RHOMBOID-like protein (Os09g0525900), Oryza sativa

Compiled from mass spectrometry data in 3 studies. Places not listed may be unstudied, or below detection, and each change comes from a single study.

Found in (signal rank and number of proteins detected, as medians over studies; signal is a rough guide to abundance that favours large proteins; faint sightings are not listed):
seed	#710 of 6000 (1 study)
shoot	#1300 of 4300 (1 study)
shoot (Oryza sativa with Rhizoctonia solani)	#1400 of 4300 (1 study)
leaf	#2700 of 7700 (2 studies, 1500 to 3900)

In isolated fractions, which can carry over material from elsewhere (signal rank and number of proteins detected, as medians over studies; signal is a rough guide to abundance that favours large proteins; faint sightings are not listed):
shoot, extracellular vesicles	#220 of 3900 (1 study)
shoot, extracellular vesicles (Oryza sativa with Rhizoctonia solani)	#300 of 3300 (1 study)

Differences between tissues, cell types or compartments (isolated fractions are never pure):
Oryza sativa | seed vs leaf | 2.7x higher (n=3)